== Rattus norvegicus Mrps18c Glycerol-3-phosphate acyltransferase 3 ==

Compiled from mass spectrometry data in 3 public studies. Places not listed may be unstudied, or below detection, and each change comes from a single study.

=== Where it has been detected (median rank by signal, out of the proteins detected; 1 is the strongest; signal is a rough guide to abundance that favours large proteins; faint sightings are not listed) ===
- INS-1E cells	no. 3600 of 10000 (1 study)
- heart	no. 4300 of 6700 (1 study)
- bone marrow mesenchymal stromal cells	no. 4700 of 7300 (1 study)

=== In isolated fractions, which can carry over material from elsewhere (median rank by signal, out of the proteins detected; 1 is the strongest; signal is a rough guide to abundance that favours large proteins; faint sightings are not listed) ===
- INS-1E cells, membranes	no. 1600 of 9300 (1 study)

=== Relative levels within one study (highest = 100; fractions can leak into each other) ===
- fractions of INS-1E cells: membranes 100, whole 37, cytoplasm 15, nucleus 10

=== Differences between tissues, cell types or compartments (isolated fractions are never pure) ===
- cytoplasm vs total lysate, in Rattus norvegicus INS-1E cells: 3.1× lower (n=3)
- membrane fraction vs total lysate, in Rattus norvegicus INS-1E cells: 2.2× higher (n=3)
- nucleus vs total lysate, in Rattus norvegicus INS-1E cells: 3.1× lower (n=3)